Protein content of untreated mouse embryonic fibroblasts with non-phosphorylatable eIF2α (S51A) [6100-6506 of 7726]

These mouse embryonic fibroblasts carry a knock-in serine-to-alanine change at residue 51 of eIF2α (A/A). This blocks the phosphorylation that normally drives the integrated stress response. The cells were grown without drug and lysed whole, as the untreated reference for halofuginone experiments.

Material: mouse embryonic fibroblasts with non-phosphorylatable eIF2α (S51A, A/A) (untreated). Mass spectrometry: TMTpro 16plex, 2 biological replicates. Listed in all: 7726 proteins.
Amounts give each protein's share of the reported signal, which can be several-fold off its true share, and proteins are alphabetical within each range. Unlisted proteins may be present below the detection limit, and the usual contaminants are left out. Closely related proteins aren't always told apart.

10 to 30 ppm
2410002F23Rik; 4933434E20Rik; 5031439G07Rik; Abhd11; Abi2; Acad11; Acyp2; Afg1l.
Agpat5; Aldh3b1; Als2; Ambra1; Ankrd10; Ap4m1; Asb3; Ash1l.
Atpaf2; Auh; B3GNT2; Bacc1; Bcl7a; Camlg; Ccndbp1; Cdk19.
Cntln; Commd2; Ctdsp1; Ctsc; Cyp4v2; Dcaf11; Ddb2; Ddr1.
Derl2; Dgkq; Dgkz; Dguok; Dpm3; Dxo; Eif4ebp2; Enkd1.
Ephb3; Eppk1; Faap100; Fam110a; Fam110b; Fam133b; Fam193b; Fam216a.
Fbxo42; Fbxw5; Fcf1; Fhdc1; Fibp; Firrm; Foxk2; Frmd8.
Fyn; Gba2; Gla; Gm55359; Gpatch1; Gpatch11; Gpatch2; Gpbp1.
Gpc6; Gpn2; Gtf2a2; Gtf2h3; Gtf2ird1; Has2; Hdhd3; Herpud1.
Hivep3; Hmga1; Hmgxb4; Iba57; Insr; Ip6k1; Kansl1; Kbtbd4.
Kdm4c; Klra4; Large1; Lrrc49; Maff; Map2k7; Mapkap1; Mast3.
Mbip; Med13l; Mex3d; mKIAA1381; Mrpl14; Mrpl55; Mrps18c; Mrps21.
Mrps24; Msl3; Msln; Mtbp; Mtnd4; Mtus1; Mzt1; Ncoa4.
Nectin1; Nkx2-8; Nrbf2; Nrm; Nudt16l1; Pafah2; Parp8; Patj.
Pcgf5; Pdpr; Pex7; Phf8; Pigg; Polg; Pomk; Prag1.
Prelid1; Prkd2; Psmb10; Ptdss2; Ptprf; Pxylp1; Rab28; Rab39b.
Rabif; Rad51b; Rad9a; Ralgapb; Rangrf; Rbm12b1; Relb; Riox1.
Rmc1; Rnf123; Rnf14; Rnf216; Rrm2b; Rtel1; Scamp2; Sdc2.
Sdhaf2; Sema3a; Sema4b; Sgms2; Sirpa; Siva1; Slc25a16; Slc25a51.
Slc30a9; Slc4a8; Slc7a6; Slco3a1; Slit3; Smarca2; Smc1b; Smim12.
Smyd4; Snx30; Spred1; Srxn1; Stau2; Stk16; Stxbp4; Supt3.
Tanc2; Tango2; Tgfbr3; Tiam1; Tmco6; Tmem120a; Tmem201; Tmub2.
Tpd52l1; Tprkb; Trabd; Trafd1; Trappc6b; Trex1; Trmt44; Trmt61a.
Trub2; Txnrd2; Uqcc3; Usp30; Usp46; Vav2; Wdr59; Wdr90.
Zbtb10; Zcchc17; Zfp28; Znf219; Znf263; Znf318; Znf346; Znf512.
Znf655.

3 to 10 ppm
Abhd1; Abhd13; Acy3; Acyp1; Adat3; Aga; Alas1; Alg14; Anpep; Ap1ar; Aph1a; Arfip2; Arhgap28; Ark2n; Armc5; Arsa; Atg14; Azi2; Bdp1.
Bltp1; Borcs8; C1galt1c1; C2cd2l; Cacna2d1; Ccdc127; Cd99l2; Cdin1; Cdr2l; Chchd1; Chrac1; Col5a3; Coq5; Coq7; Cox10; Cpped1; Cpq; Cry1; Csgalnact2.
Csnk1g3; Ctnnbip1; Cyhr1; Dcaf10; Dhrs11; Dhx34; Dipk1a; Dkk3; Dnaaf2; Dnaja4; Dync2i1; Dync2i2; Ebf1; Eif1b; Eif4ebp1; Epc2; Ephx2; Ercc6; Errfi1.
Ezh1; Fam185a; Fbxl15; Fbxo11; Fbxo9; Fkbp14; Fsd1; G2e3; Gchfr; Gde1; Gpcpd1; Gtf2h5; Gtpbp3; H2-Q8; Hacd2; Haus2; Hdac10; Hikeshi; Hira.
Hmgcr; Iah1; Ift27; Ift56; Inpp4a; Ints15; Irgm2; Jag1; Jcad; Kif3c; Klhl7; Klrg2; Letmd1; Lmtk2; Lrrc45; Madd; Mea1; Med30; Mettl17.
Mfsd5; Mfsd8; Mlycd; Mnt; Mpzl1; Mrps14; Mttp; Mul1; Naa38; Nabp2; Nckipsd; Ncoa7; Ndufaf8; Nkapd1; Nkiras2; Nptxr; Nrn1; Pank1; Pcmtd2.
Pcyt1b; Pgap1; Phlpp1; Pias2; Plcb4; Plekhg2; Plscr2; Pnpo; Polr2m; Ppcs; Prkag2; Prmt6; Psrc1; Pstk; Ptpmt1; Pycr1; UPF0488 protein C8orf33 homolog (Q3U6N9); Ralgapa1; Rassf2.
Rbis; Rest; Rfx7; Rgl2; Rgs19; Ric8b; Rnaseh1; Rnf113a1; Rnf149; Rps6kb2; Rtl8b; Rtp4; Runx3; Rusf1; Rybp; S100a16; Sec11c; Sec61g; Sephs2.
Shq1; Sirt5; Slbp; Slc1a3; Slc27a1; Slc39a10; Slc5a6; Smim26; Smpd1; Sp2; St7; Steap1; Sytl2; Tada1; Tbc1d12; Tbc1d17; Tbc1d20; Tbc1d31; Tbpl1.
Tent2; Tmed3; Tmem168; Tmem87b; Tmtc4; Tmub1; Tnfrsf23; Tnrc6c; Tom1; Tomm7; Trappc10; Trim44; Trpc4ap; Tshz3; Tsr2; Ttc28; Tti1; Uba52; Upf3a.
Usp20; Vps13b; Wdr20; Wdr53; Wdr54; Wnt5a; Wrap73; Zbed3; Zbtb21; Zc3hav1l; Zcchc2; Zeb2; Zfand3; Zfp62; Zfyve1; Zkscan1.